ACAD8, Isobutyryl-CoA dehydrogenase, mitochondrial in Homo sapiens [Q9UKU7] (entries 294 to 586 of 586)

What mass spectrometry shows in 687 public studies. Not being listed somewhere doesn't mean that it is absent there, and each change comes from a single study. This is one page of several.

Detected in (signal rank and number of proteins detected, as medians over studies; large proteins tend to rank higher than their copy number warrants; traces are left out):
* RH36 cells: no. 2800 of 4300 (1 study)
* SK-N-BE(2) cells: no. 3700 of 7600 (1 study)
* T cells: no. 2900 of 4600 (4 studies, 1900 to 3400)
* THP-1 cells: no. 3000 of 4800 (7 studies, 2100 to 4000)
* colon: no. 2900 of 4400 (5 studies, 2300 to 3400)
* tonsil: no. 3000 of 5000 (1 study)
* aortic endothelial cells: no. 4000 of 8600 (1 study)
* leukemic stem/progenitor cells: no. 3800 of 7800 (1 study)
* neural progenitor cells: no. 3700 of 7300 (3 studies, 3000 to 4200)
* low-grade serous ovarian carcinoma cell lines: no. 3200 of 5500 (1 study)
* SU.86.86 cells: no. 3900 of 7900 (1 study)
* DKFZ-BT66 cells: no. 3300 of 5700 (1 study)
* PANC-1 cells: no. 3800 of 7800 (3 studies, 3300 to 4500)
* WaGa cells (Homo sapiens with Merkel cell polyomavirus): no. 2800 of 4200 (1 study)
* BT-20 cells: no. 3400 of 6000 (2 studies, 2700 to 4000)
* Ewing sarcoma xenograft tumors (Homo sapiens with Mus musculus): no. 3300 of 5600 (1 study)
* limbal epithelial stem cells: no. 2800 of 4100 (1 study)
* LS174T cells: no. 3400 of 6000 (1 study)
* pelvis: no. 3200 of 5400 (1 study)
* brain organoids (Homo sapiens with Oropouche virus): no. 3200 of 5200 (1 study)
* KG-1a cells: no. 3400 of 6000 (1 study)
* pancreatic cancer cells: no. 3400 of 5900 (2 studies, 1700 to 5100)
* WM239A cells: no. 3700 of 7200 (1 study)
* HT-1080 cells: no. 4100 of 8500 (2 studies, 2900 to 5300)
* pluripotent stem cells: no. 3300 of 5600 (1 study)
* LS180 cells: no. 4700 of 11000 (1 study)
* MCF-7 cells: no. 3700 of 6900 (13 studies, middle half 3000 to 4100)
* MD55A3 cells: no. 3900 of 7700 (1 study)
* T47D cells: no. 3600 of 6400 (2 studies, 3500 to 3700)
* SH-SY5Y cells: no. 3900 of 7500 (9 studies, middle half 3300 to 4700)
* articular chondrocytes: no. 3900 of 7200 (1 study)
* brain endothelial cells: no. 4200 of 8500 (1 study)
* telencephalic organoids: no. 3500 of 5900 (1 study)
* Huh7 cells: no. 3900 of 7400 (9 studies, middle half 3700 to 4200)
* gastric cancer cell lines: no. 4000 of 7500 (1 study)
* peripheral blood leukemia cells: no. 3500 of 5600 (3 studies, 2900 to 3700)
* 143B cells: no. 3100 of 4500 (1 study)
* hepatic stellate cells: no. 3700 of 6400 (1 study)
* NCI-H1568 cells: no. 3900 of 7200 (1 study)
* NALM-6 cells: no. 4200 of 8100 (1 study)
* NB1 cells: no. 4200 of 8300 (2 studies, 3600 to 4900)
* Huh7 cells (Homo sapiens with MERS coronavirus): no. 3800 of 6900 (1 study)
* enteroids: no. 3700 of 6300 (1 study)
* peripheral blood AML blasts: no. 3500 of 5500 (1 study)
* NCI-H1975 cells: no. 4200 of 7900 (1 study)
* blood outgrowth endothelial cells: no. 4300 of 8300 (1 study)
* intestinal organoid monolayers (Homo sapiens with microbial community): no. 3800 of 6300 (1 study)
* K562 cells: no. 3900 of 6700 (8 studies, middle half 3000 to 4400)
* Calu-3 cells (Homo sapiens with Severe acute respiratory syndrome coronavirus 2): no. 4100 of 7400 (3 studies, 3300 to 4200)
* Caco-2 cells (Homo sapiens with Severe acute respiratory syndrome coronavirus 2): no. 3500 of 5200 (3 studies, 2700 to 3500)
* trophectoderm-like cells: no. 4500 of 8600 (1 study)
* RD cells: no. 4200 of 7700 (2 studies, 3200 to 5300)
* KM12L4a cells: no. 3600 of 5600 (1 study)
* AGS cells: no. 3900 of 6500 (2 studies, 3600 to 4200)
* AsPC-1 cells: no. 4000 of 6700 (1 study)
* NCI-H2030 cells: no. 3800 of 6200 (1 study)
* PNT1A cells: no. 3500 of 5300 (1 study)
* vertebra: no. 3700 of 5700 (1 study)
* H460 cells: no. 3900 of 6500 (1 study)
* kidney tubular epithelial cells: no. 4700 of 9200 (1 study)
* neural stem cells: no. 4500 of 8400 (2 studies, 3100 to 5800)
* microglia: no. 4200 of 7200 (1 study)
* HEL92.1.7 cells: no. 3800 of 5800 (1 study)
* brain microvascular endothelial cells: no. 3600 of 5300 (1 study)
* LPS141 cells: no. 4000 of 6600 (1 study)
* vertebra bone marrow: no. 3600 of 5400 (1 study)
* Huh7 cells (Homo sapiens with Severe acute respiratory syndrome coronavirus 2): no. 4300 of 7600 (1 study)
* MOLT-4 cells: no. 3700 of 5600 (2 studies, 3200 to 4200)
* AMO-1 cells: no. 3600 of 5300 (1 study)
* MIA PaCa-2 cells: no. 4100 of 6900 (4 studies, 4000 to 4600)
* MRC-5 cells: no. 3800 of 5900 (1 study)
* stem cell-derived cerebral organoids: no. 3700 of 5600 (1 study)
* organotypic epidermis: no. 4100 of 6700 (1 study)
* cancer cell lines: no. 4300 of 7300 (1 study)
* HEK293 cells: no. 4600 of 8200 (10 studies, middle half 4200 to 5500)
* HEK293T cells: no. 4500 of 8000 (10 studies, middle half 3900 to 5000)
* placenta barrier model: no. 4300 of 7000 (1 study)
* ARPE-19 cells: no. 4700 of 8300 (1 study)
* U2OS cells: no. 4500 of 7600 (7 studies, 1600 to 4800)
* CD8+ CAR-T cells: no. 4100 of 6400 (1 study)
* MRC-5 cells (Homo sapiens with Simian adenovirus Y25 with Severe acute respiratory syndrome coronavirus 2): no. 4000 of 5900 (1 study)
* MelJuSo cells: no. 4200 of 6700 (1 study)
* HCT116 cells: no. 4600 of 7800 (9 studies, middle half 3800 to 4900)
* dermal fibroblasts: no. 4400 of 7100 (2 studies, 3800 to 4900)
* cholangiocytes: no. 4500 of 7500 (1 study)
* HCCLM3 cells: no. 4000 of 5800 (1 study)
* 293T cells: no. 4500 of 7600 (1 study)
* 293T cells (Homo sapiens with Severe acute respiratory syndrome coronavirus 2): no. 4600 of 7600 (1 study)
* A549 cells: no. 4600 of 7700 (10 studies, middle half 4000 to 4700)
* umbilical vein endothelial cells: no. 4200 of 6500 (1 study)
* OCI-Ly1 cells: no. 4700 of 7900 (1 study)
* HUVEC-CS cells: no. 4100 of 5900 (1 study)
* MCF10A cells: no. 4500 of 7200 (5 studies, 2000 to 5000)
* colorectal cancer organoids: no. 4200 of 6200 (1 study)
* A375 cells: no. 4800 of 8100 (3 studies, 4300 to 6200)
* HAP1 cells: no. 4700 of 7600 (5 studies, 3300 to 5700)
* MV4-11 cells: no. 4600 of 7400 (3 studies, 3100 to 5200)
* T-ALL cells: no. 4600 of 7500 (1 study)
* Hep3B2.1-7 cells: no. 4400 of 6600 (1 study)
* K029A cells: no. 4500 of 6600 (1 study)
* pericytes: no. 4400 of 6500 (1 study)
* BT-549 cells: no. 4600 of 7000 (1 study)
* Ewing sarcoma cells: no. 4700 of 7300 (1 study)
* COR-L24 cells: no. 5100 of 8500 (1 study)
* HFFF-TERT fibroblasts (Homo sapiens with Human betaherpesvirus 5): no. 4600 of 7000 (2 studies, 4100 to 5100)
* head and neck squamous cell carcinoma tumor: no. 5400 of 9200 (1 study)
* SK-MEL-147 cells: no. 5000 of 8000 (1 study)
* renal proximal tubular epithelial cells: no. 4900 of 7500 (1 study)
* SNU-423 cells: no. 4600 of 6600 (1 study)
* cultured breast cell line: no. 4700 of 6900 (1 study)
* GAMG cells: no. 5000 of 7400 (1 study)
* renal proximal tubular epithelial cells (Homo sapiens with BK polyomavirus): no. 5000 of 7500 (1 study)
* OVCAR-3 cells: no. 5500 of 8700 (2 studies, 5000 to 6000)
* lentoid bodies: no. 5500 of 8700 (1 study)
* MCF7 and T47D cells: no. 5100 of 7400 (1 study)
* LM2 cells: no. 5100 of 7400 (1 study)
* EA.hy926 cells: no. 5400 of 7900 (2 studies, 4600 to 6100)
* 1321N1 cells: no. 6600 of 11000 (1 study)

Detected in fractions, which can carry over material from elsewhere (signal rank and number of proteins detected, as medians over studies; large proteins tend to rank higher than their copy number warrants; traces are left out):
* SH-SY5Y cells, mitochondria: no. 440 of 3000 (1 study)
* HEK293T cells, mitochondria: no. 750 of 2800 (1 study)
* retina, lysis buffer extract: no. 1000 of 4400 (1 study)
* retinal pigment epithelium, mitochondria-enriched fraction: no. 1000 of 4100 (1 study)
* iPSC-derived cortical neurons, insoluble fraction: no. 950 of 3200 (1 study)
* MDA-MB-231 cells, membranes: no. 1100 of 4300 (1 study)
* hippocampus, lysis buffer extract: no. 1200 of 4300 (1 study)
* cerebral cortex, synaptoneurosomes: no. 1400 of 5400 (1 study)
* angular gyrus, sarkosyl-insoluble fraction: no. 2200 of 7500 (1 study)

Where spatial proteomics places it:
* mitochondrion: U2OS cells, NCI-H1975 cells, NCI-H2009 cells, MRC-5 cells, fibroblasts, liver, HEK293 cells, SGBS adipocytes, THP-1 cells, iNeurons, iPSC-CMs, A549 cells

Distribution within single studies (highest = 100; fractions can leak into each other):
* HCC1187 cells 100, HCC1569 cells 95, HCC1937 cells 91, SK-BR-3 cells 81, down to HCC1954 cells 48
* T47D cells 100, BT-20 cells 89, MCF7 cells 63, SUM149PT cells 60, down to HCC1143 cells 41
* hepatocytes 100, Kupffer cells 41, liver sinusoidal endothelial cells 13, hepatic stellate cells 12
* induced pluripotent stem cells 100, embryoid bodies 70, foreskin fibroblasts 25
* induced pluripotent stem cells 100, HT-29 cells 68, RKO cells 50
* embryonic stem cells 100, embryoid bodies 90, foreskin fibroblasts 53
* embryonic stem cells 100, embryoid bodies 82, foreskin fibroblasts 52
* SK-MEL-3 cells 100, RPMI-7951 cells 33, G-361 cells 32, SK-MEL-1 cells 26, down to A375 cells 19
* Kasumi-2 cells 100, COG-LL-402h cells 81, Kasumi-10 cells 79, TMD5 cells 75, down to TANOUE cells 29
* TT cells 100, SU.86.86 cells 65, COR-L24 cells 35, KYSE-270 cells 10
* induced pluripotent stem cells 100, iPSC-derived endothelial cells 29, HUVEC 27
* Jurkat cells 100, CAL-33 cells 32, HEK293T cells 24, SK-N-AS cells 23
* HuH-1 cells 100, HuH-6 cells 75, SNU-182 cells 74, HLE cells 72, down to PH5CH hepatocytes 31
* Jurkat cells 100, BLM cells 75, SK-MEL-2 cells 57, NCI-H1975 cells 57, down to NCI-H2030 cells 20
* HPAC cells 100, AsPC-1 cells 69, PANC-1 cells 62, MIA PaCa-2 cells 51, down to SW1990 cells 9
* HuH-1 cells 100, Huh-6 cells 75, SNU-182 cells 74, HLE cells 72, down to PH5CM-LTb1 cells 9
* astrocytes membranes 100, GIN28 cells membranes 25, GIN8 cells membranes 11, GIN31 cells membranes 8
* fractions of HEK293T cells: whole 100, microsomes 27, REEP5-positive ER membrane vesicles 18
* fractions of MDA-MB-231 cells: motile vesicles 100, blebbisomes 47, large extracellular vesicles 33, small extracellular vesicles 7

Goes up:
* 22Rv1 prostate cancer cells vs benign RWPE-1 cells, both in MEM [human 22Rv1 prostate cancer cells vs human RWPE-1 benign prostate epithelial cells]: 2.3× (n=3)
* osteogenic induction for 14 days vs growth medium (day 0), mock control cells [human ASC/TERT1 adipose-derived mesenchymal stem cells carrying an empty vector]: 2.1× (n=3)
* adipogenic differentiation (14 days) vs undifferentiated [human bone marrow-derived mesenchymal stromal cells expanded in culture]: 2.6× (n=5)
* cortical organoids (IDMA medium) vs undifferentiated iPSCs [10-week cortical organoids differentiated from human induced pluripotent stem cells vs human induced pluripotent stem cells (UCLiOO017-A-1 line)]: 2.1× (n=3)
* cortical organoids (BrainPhys medium) vs undifferentiated iPSCs [10-week cortical organoids differentiated from human induced pluripotent stem cells vs human induced pluripotent stem cells (UCLiOO017-A-1 line)]: 3.3× (n=3)
* LIN28B siRNA vs non-targeting control siRNA [human Daoy medulloblastoma cells]: 1.6× (n=3)
* 14 days of differentiation (PBS) vs undifferentiated [human neural stem cells differentiated in culture for 14 days vs human neural stem cells in culture]: 1.7× (n=3)
* 30 days of differentiation vs undifferentiated stem cells [human neocortex-derived neuroepithelial stem cell cultures]: 3.6× (n=3)
* 60 days of differentiation vs undifferentiated stem cells [human neocortex-derived neuroepithelial stem cell cultures]: 5.1× (n=3)
* 90 days of differentiation vs undifferentiated stem cells [human neocortex-derived neuroepithelial stem cell cultures]: 4.9× (n=3)
* 120 days of differentiation vs undifferentiated stem cells [human neocortex-derived neuroepithelial stem cell cultures]: 5.2× (n=2)
* rosiglitazone vs solvent control [adipocytes differentiated in culture from stromal vascular fraction cells of human subcutaneous adipose tissue]: 8.2× (n=7)
* STIL vs FOXJ1-negative epithelium [laser-microdissected epithelial cells from human fallopian tube lesions and high-grade serous carcinoma]: 1.8× (n=8)
* p53 signature vs FOXJ1-negative epithelium [laser-microdissected epithelial cells from human fallopian tube lesions and high-grade serous carcinoma]: 1.9× (n=5)
* gefitinib-resistant HCC827/GR vs parental HCC827 [human HCC827 lung adenocarcinoma cells]: 2.5× (n=3)
* hypoxia (1% O2, 1 week) vs normoxia (21% O2) [human HEK293 wild-type cells]: 1.5× (n=3)
* venetoclax-azacitidine resistant subline vs parental [human HL-60 acute myeloid leukemia cells]: 3.6× (n=4)
* narciclasine (24 h) vs DMSO [human HMC3 microglial cells]: 2.1× (n=3)
* Torin2 (24 h) vs DMSO [human HMC3 microglial cells]: 2× (n=3)
* day 7 vs day 0 of differentiation [human imBMEP-A immortalized bone marrow erythroid progenitor cells]: 2.6× (n=8)
* replicative senescent vs proliferative [NP-40-insoluble fraction of human IMR90 lung fibroblasts]: 1.6× (n=4)
* replicative senescent vs proliferative, both ATP-supplemented [NP-40-insoluble fraction of human IMR90 lung fibroblasts]: 1.7× (n=4)
* replicative senescent vs proliferative, both ATP-supplemented [NP-40-soluble fraction of human IMR90 lung fibroblasts]: 1.5× (n=4)
* Ngn2-induced neurons (18 days) vs hiPSCs [human hiPSC-derived Ngn2-induced neurons vs human hiPSCs]: 2.2× (n=2)
* day 8 vs day 0 of neuronal differentiation [H9 human embryonic stem cells differentiating into induced neurons by NGN2 induction]: 1.3× (n=2)
* day 10 vs day 0 of neuronal differentiation [H9 human embryonic stem cells differentiating into induced neurons by NGN2 induction]: 1.4× (n=2)
* day 15 vs day 9 of differentiation [human iPSC-derived NGN2-induced glial-free excitatory neurons (igNeurons) differentiated from iPSCs]: 1.5× (n=3)
* day 60 vs day 5 of maturation, wild type [human iPSC-derived cardiomyocytes]: 4.5× (n=3)
* day 60 vs day 5 of maturation, cTnC D65A mutant [human iPSC-derived cardiomyocytes]: 17× (n=3)
* day 7 of neuronal differentiation vs undifferentiated iPSCs [human KOLF2.1J iPSCs differentiated into neurons in culture]: 1.8× (n=5)
* day 10 of neuronal differentiation vs undifferentiated iPSCs [human KOLF2.1J iPSCs differentiated into neurons in culture]: 2.1× (n=5)
* day 14 of neuronal differentiation vs undifferentiated iPSCs [human KOLF2.1J iPSCs differentiated into neurons in culture]: 2.1× (n=5)
* day 21 of neuronal differentiation vs undifferentiated iPSCs [human KOLF2.1J iPSCs differentiated into neurons in culture]: 2.2× (n=5)
* day 28 of neuronal differentiation vs undifferentiated iPSCs [human KOLF2.1J iPSCs differentiated into neurons in culture]: 2.3× (n=5)
* day 5 vs day 0 of doxycycline-induced NGN3 differentiation [human NGN3-inducible iPSC-derived neurons (NGN3m line) differentiated in culture]: 1.9× (n=3)
* day 5 vs day 3 of doxycycline-induced NGN3 differentiation [human NGN3-inducible iPSC-derived neurons (NGN3m line) differentiated in culture]: 1.5× (n=3)
* basal-out suspension culture vs Matrigel culture, both in differentiation medium for 6 days [human jejunal enteroids derived from adult stem cells]: 1.8× (n=4)
* differentiation day 1 (24 h) vs proliferating myoblasts (day -1) [immortalized human KM155C25 skeletal muscle satellite cells]: 1.4× (n=3)
* differentiation day 2 (48 h) vs proliferating myoblasts (day -1) [immortalized human KM155C25 skeletal muscle satellite cells]: 1.5× (n=3)
* differentiation day 3 (72 h) vs proliferating myoblasts (day -1) [immortalized human KM155C25 skeletal muscle satellite cells]: 1.6× (n=3)
* differentiation day 4 (96 h) vs proliferating myoblasts (day -1) [immortalized human KM155C25 skeletal muscle satellite cells]: 1.6× (n=3)
* LNCaP prostate cancer cells vs benign RWPE-1 cells, both in MEM [human LNCaP prostate cancer cells vs human RWPE-1 benign prostate epithelial cells]: 3.8× (n=3)
* 10 nM R1881 vs ethanol vehicle [human LNCaP cells grown in charcoal-stripped serum medium]: 3.3× (n=3)
* day 15 of differentiation vs day 0, wild type [human LUHMES cells differentiated towards neurons in culture]: 3× (n=3)
* co-culture with neural progenitor cells vs spheroids alone [human MCF-7 breast cancer cells FACS-sorted from 3D spheroids]: 1.5× (n=4)
* STARD7 shRNA knockdown vs control shRNA [human MCF7 breast cancer cells]: 2.4× (n=3)
* long-term estrogen-deprived (LTED) cells in their own estrogen-free medium vs parental cells in normal medium [human MCF7 breast cancer cells]: 1.5× (n=3)
* palbociclib (7 days) vs DMSO, in serum-containing medium [human MDA-MB-231 breast cancer cells]: 1.7× (n=2)
* palbociclib (7 days) vs DMSO, serum-free medium for the last 24 h [human MDA-MB-231 breast cancer cells]: 1.7× (n=3)
* E14 (1 µM, 18 h) vs DMSO [human MM.1S multiple myeloma cells]: 2× (n=4)
* 100 nM crenolanib vs DMSO control [human MOLM-14 acute myeloid leukemia cells]: 1.3× (n=3)
* day 10 vs day 1 of differentiation, without IGF1 [primary human myotubes differentiated in culture from skeletal muscle myoblasts in serum-free medium]: 2.7× (n=4)
* day 10 vs day 1 of differentiation, with IGF1 [primary human myotubes differentiated in culture from skeletal muscle myoblasts in serum-free medium]: 3.5× (n=4)
* day 120 vs day 40 in hSYN1::dTomato+ neurons [hSYN1::dTomato-positive cells FACS-sorted from telencephalic organoids grown from human H9 dual reporter stem cells]: 1.4× (n=3)
* RMC-7977 (168 h) vs DMSO [human PANC-1 pancreatic cancer cells]: 1.7× (n=3)
* 500 nM brequinar (7 days) vs DMSO [human PaTu-8902 pancreatic cancer cells]: 1.8× (n=3)
* 5 uM brequinar (7 days) vs DMSO [human PaTu-8902 pancreatic cancer cells]: 1.8× (n=3)
* 5 uM brequinar (24 h) vs DMSO [human PaTu-8988T pancreatic cancer cells]: 2× (n=3)
* PC3 prostate cancer cells vs benign RWPE-1 cells, both in MEM [human PC3 prostate cancer cells vs human RWPE-1 benign prostate epithelial cells]: 1.9× (n=3)
* day 3 vs day 0 of neuronal induction, 2D culture [human ReNcell neural stem cells differentiated into neurons]: 1.5× (n=2)
* day 8 vs day 0 of neuronal induction, 2D culture [human ReNcell neural stem cells differentiated into neurons]: 2.1× (n=2)
* day 18 vs day 0 of neuronal induction, 2D culture [human ReNcell neural stem cells differentiated into neurons]: 3× (n=2)
* palbociclib 6 days vs 2 days [human RPE1 cells arrested in G1 with palbociclib]: 1.3× (n=3)
* rosiglitazone vs DMSO (8 days) [in vitro differentiated human SGBS adipocytes]: 1.7× (n=3)
* 10 µM TBBPS vs DMSO (8 days) [in vitro differentiated human SGBS adipocytes]: 1.8× (n=4)
* 10 µM TCBPS vs DMSO (8 days) [in vitro differentiated human SGBS adipocytes]: 1.6× (n=4)
* differentiated vs undifferentiated, wild type [human SH-SY5Y neuroblastoma cells]: 1.8× (n=3)
* differentiation for 10 days vs undifferentiated, wild type [human SH-SY5Y neuroblastoma cells]: 1.8× (n=3)
* oxaliplatin vs untreated, both with OGT knockdown [human SW620 colorectal cancer cells]: 6.7× (n=3)
* MVA infection (12 h) vs mock-infected (12 h) [PMA-differentiated human THP-1 macrophages]: 1.5× (n=2)
* MVA infection with cytosine arabinoside (12 h) vs mock-infected (12 h) [PMA-differentiated human THP-1 macrophages]: 1.4× (n=2)
* PMA-differentiated M0 macrophages vs undifferentiated THP-1 monocytes [PMA-differentiated human THP-1 macrophages vs human THP-1 cells]: 4.2× (n=3)
* temozolomide for 6 days vs untreated [human U251 glioblastoma cells under continuous temozolomide treatment]: 1.7× (n=5)
* temozolomide for 10 days vs untreated [human U251 glioblastoma cells under continuous temozolomide treatment]: 1.6× (n=5)
* temozolomide for 13 days vs untreated [human U251 glioblastoma cells under continuous temozolomide treatment]: 1.6× (n=5)
* DON vs untreated [human U937 promonocytic cells]: 1.4× (n=3)
* DON plus prostratin vs untreated [human U937 promonocytic cells]: 1.5× (n=3)
* 1 nM R1881 for 14 h vs DMSO [human VCaP prostate cancer cells after 2 days in hormone-deprived medium]: 2.9× (n=3)
* 1 nM R1881 for 28 h vs DMSO [human VCaP prostate cancer cells after 2 days in hormone-deprived medium]: 3.3× (n=3)
* TA shRNA knockdown vs no knockdown, both with doxycycline for 9 days [human WaGa Merkel cell carcinoma cells]: 1.9× (n=3)
* TA shRNA knockdown vs wild type (10 days) [human WaGa Merkel cell carcinoma cells]: 1.5× (n=3)

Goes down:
* adrenocortical tumour vs normal adrenal tissue [adrenal gland tissue from children]: 1.6× (n=32)
* EBV infection (2 days) vs uninfected [primary B cells isolated from human peripheral blood and cultured]: 1.7× (n=3)
* EBV infection (4 days) vs uninfected [primary B cells isolated from human peripheral blood and cultured]: 2.2× (n=3)
* EBV infection (7 days) vs uninfected [primary B cells isolated from human peripheral blood and cultured]: 2.2× (n=3)
* EBV infection (14 days) vs uninfected [primary B cells isolated from human peripheral blood and cultured]: 2× (n=3)
* EBV infection (28 days) vs uninfected [primary B cells isolated from human peripheral blood and cultured]: 2× (n=3)
* BT-549 triple-negative breast cancer cells vs non-tumorigenic MCF-10A cells [human BT-549 breast cancer cells vs human MCF-10A breast epithelial cells]: 13× (n=9)
* hESC-macrophage engraftment vs no macrophages, day 3 [engineered cardiac microtissues from human embryonic stem cell-derived cardiomyocytes and fibroblasts]: 1.9× (n=7)
* hESC-macrophage engraftment vs no macrophages, day 14 [engineered cardiac microtissues from human embryonic stem cell-derived cardiomyocytes and fibroblasts]: 1.7× (n=9)
* day 43 vs day 0 of differentiation [human cerebral organoids derived from stem cells]: 1.4× (n=4)
* colorectal cancer tumor vs adjacent normal tissue [colon tissue from colorectal cancer patients]: 1.6× (n=45)
* colorectal cancer vs adenoma [colorectal carcinoma tissue vs colorectal adenoma tissue]: 2.2× (n=30)
* embryoid bodies vs iPSCs [embryoid bodies differentiated from human hi12 iPSCs vs human hi12 induced pluripotent stem cells]: 1.4× (n=3)
* doxycycline-induced EWSR1-ERG knockdown vs untreated [human EW-3 Ewing sarcoma cells with doxycycline-inducible EWSR1-ERG shRNA]: 1.5× (n=3)
* indisulam (24 h) vs DMSO [human HCT116 cells]: 1.8× (n=6)
* KRAS G12D vs wild-type KRAS expression [human HEK293 Flp-In T-REx cells with tetracycline-induced KRAS-APEX2 fusion]: 1.8× (n=3)
* COX6B1 knockout vs wild type [human HEK293 cells]: 1.9× (n=3)
* ATP5F1B knockout vs wild type [human HEK293 cells]: 1.7× (n=3)
* doxycycline-induced SPG7 E409Q vs uninduced (DMSO) [human HEK cells with inducible His-tagged SPG7]: 1.6× (n=5)
* chronic heat stress 39 °C for 4 days vs 37 °C, wild type [human HEK293T cells]: 3.7× (n=3)
* chronic heat stress 39 °C for 4 days vs 37 °C, Hsp90α knockout [human HEK293T cells]: 4.3× (n=3)
* chronic heat stress 39 °C for 4 days vs 37 °C, Hsp90β knockout [human HEK293T cells]: 3.1× (n=3)
* DMAC1 knockout vs wild type [human HEK293T cells]: quantified only in wild type (n=3)
* elesclomol with CuCl2 vs vehicle (DMSO) [human HT-1080 fibrosarcoma cells]: 1.7× (n=3)
* 50 µM mitragynine (24 h) vs DMSO vehicle [human HT-29 colorectal adenocarcinoma cells]: quantified only in vehicle control (n=5)
* iPSC-derived endothelial cells (day 21) vs undifferentiated iPSCs [human iPSC-derived endothelial cells vs human induced pluripotent stem cells]: 3.3× (n=3)
* day 17 of differentiation vs day 0 [human induced pluripotent stem cells differentiated into keratinocytes in culture]: 2.6× (n=5)
* day 4 of differentiation vs day 0 iPSCs [human Ff-I01 iPSCs differentiated into hepatocyte-like cells in 2D culture]: 2.5× (n=2)
* day 7 of differentiation vs day 0 iPSCs [human Ff-I01 iPSCs differentiated into hepatocyte-like cells in 2D culture]: 2.4× (n=3)
* day 9 of differentiation vs day 0 iPSCs [human Ff-I01 iPSCs differentiated into hepatocyte-like cells in 2D culture]: 2.4× (n=3)
* day 11 of differentiation vs day 0 iPSCs [human Ff-I01 iPSCs differentiated into hepatocyte-like cells in 2D culture]: 2.3× (n=3); this study has 3 more such comparisons
* chromophobe renal cell carcinoma tumour vs adjacent healthy kidney tissue [adjacent non-tumour kidney tissue from patients with chromophobe renal cell carcinoma]: 1.9× (n=10)
* squamous cell carcinoma vs adenocarcinoma [early-stage non-small cell lung cancer tumours]: 1.8× (n=32)
* large cell carcinoma vs adenocarcinoma [early-stage non-small cell lung cancer tumours]: 1.6× (n=22)
* large cell neuroendocrine carcinoma vs adenocarcinoma [early-stage non-small cell lung cancer tumours]: 1.7× (n=10)
* MDA-MB-231 triple-negative breast cancer cells vs non-tumorigenic MCF-10A cells [human MDA-MB-231 breast cancer cells vs human MCF-10A breast epithelial cells]: 1.5× (n=9)
* JWJ-01-306 (5 days) vs DMSO [human pancreatic ductal adenocarcinoma cells]: 1.5× (n=3)
* sotorasib plus JWJ-01-306 vs sotorasib alone (5 days) [human pancreatic ductal adenocarcinoma cells]: 1.6× (n=3)
* signet ring carcinoma cells vs non-cancerous epithelial cells [laser-microdissected cells from formalin-fixed prostate tissue of a patient with signet ring cell carcinoma]: 2.2× (n=3)
* 48 h after enzymatic dissociation vs undissociated monolayer [human induced pluripotent stem cell-derived retinal pigment epithelium monolayers]: 1.5× (n=3)

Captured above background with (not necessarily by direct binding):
* MCP-BEL1-VP16x2 pull-down vs unfused MCP pull-down [anti-FLAG pull-downs from human HEK293T cells expressing dCas9 and a CXCR4-targeting gRNA]: quantified only in BEL1-VP16x2 (n=4)
* MCP-VP16x2-BEL1 pull-down vs unfused MCP pull-down [anti-FLAG pull-downs from human HEK293T cells expressing dCas9 and a CXCR4-targeting gRNA]: quantified only in VP16x2-BEL1 (n=4)

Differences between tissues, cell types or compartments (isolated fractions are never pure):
* density fraction 7 (mitochondria-enriched EVs) vs fraction 4 (endo-lysosomal-enriched EVs) [extracellular vesicles isolated by density gradient from postmortem brain tissue of individuals with Alzheimer's disease]: 2.6× higher (n=8)
* density fraction 8 vs fraction 1 [extracellular vesicles isolated by density gradient from postmortem brain tissue of individuals with Alzheimer's disease]: 2.5× higher (n=5)
* membrane/organelle fraction vs cytosol, resting cells [Homo sapiens CD4+ T cells]: 3.6× higher (n=3)
* fibroblastic foci vs IPF alveoli [laser-capture microdissected formalin-fixed lung tissue from humans]: 6× lower (n=12)
* fibroblasts vs iPSCs [Homo sapiens]: 4× lower (n=3)
* foreskin fibroblasts vs H9 embryonic stem cells [Homo sapiens]: 1.9× lower (n=3)
* foreskin fibroblasts vs HS980 embryonic stem cells [Homo sapiens]: 1.9× lower (n=3)
* microsomes vs cell lysate [human HEK293T cells expressing cleavable epitope-tagged REEP5]: 3.8× lower (n=3)
* hepatic stellate cells vs hepatocytes [Homo sapiens]: 8.2× lower (n=3)
* HepG2 cells vs PH5CH hepatocytes [Homo sapiens]: 2.3× higher (n=3)
* HLE cells vs PH5CH hepatocytes [Homo sapiens]: 2.3× higher (n=3)
* HT-29 cells vs iPSCs [Homo sapiens]: 1.5× lower (n=3)
* HUVECs vs iPSCs [Homo sapiens]: 3.4× lower (n=3)
* hiPS cells vs HEK293 cells, both carrying inducible KRAB-dCas9 [Homo sapiens]: 5.5× higher (n=3)
* neurites vs somata, wild-type ZNF804A [Homo sapiens iPSC-derived cortical neurons]: 1.8× lower (n=5)
* KURAMOCHI vs OVSAHO cells [Homo sapiens]: 6.7× higher (n=6)
* KURAMOCHI vs NIHOVCAR3 cells [Homo sapiens]: 5.5× higher (n=6)
* KURAMOCHI vs CAOV3 cells [Homo sapiens]: 3.7× higher (n=6)
* liver sinusoidal endothelial cells vs hepatocytes [Homo sapiens]: 7.9× lower (n=3)
* MoVes vs small EVs [extracellular vesicles from human MDA-MB-231 breast cancer cells]: 16× higher (n=3)
* hSYN1::dTomato+ neurons vs SOX2::EGFP+ progenitors at day 90 [Homo sapiens]: 1.6× higher (n=3)
* hSYN1::dTomato+ neurons vs SOX2::EGFP+ progenitors at day 120 [Homo sapiens]: 1.5× higher (n=3)
* RKO cells vs iPSCs [Homo sapiens]: 1.9× lower (n=3)